**PAD1 (Flavin prenyltransferase PAD1, mitochondrial) in Saccharomyces cerevisiae**

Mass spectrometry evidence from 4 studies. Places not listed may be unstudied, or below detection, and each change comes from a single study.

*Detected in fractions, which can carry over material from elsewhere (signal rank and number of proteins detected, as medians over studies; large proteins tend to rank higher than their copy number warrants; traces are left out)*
cultured cells, mitochondria | no. 740 of 2800 (1 study)

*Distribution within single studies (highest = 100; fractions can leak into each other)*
fractions of cultured cells: 3,000 g pellet 100, 1,000 g pellet 74, 6,000 g pellet 19

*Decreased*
37 °C vs 23 °C in wild type — mitochondria isolated from Saccharomyces cerevisiae YPH499 cells — 3.1× (n=4)

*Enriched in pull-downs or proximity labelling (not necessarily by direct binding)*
GFP-Psf2 pull-down vs untagged control, S phase — anti-GFP pull-downs from Saccharomyces cerevisiae cells — 3.3× (n=3)

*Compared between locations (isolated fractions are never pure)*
Rtn1-isolated ER membranes vs whole cell lysate — Saccharomyces cerevisiae cells expressing Rtn1 bait grown in SCD complete medium — 1.8× higher (n=3)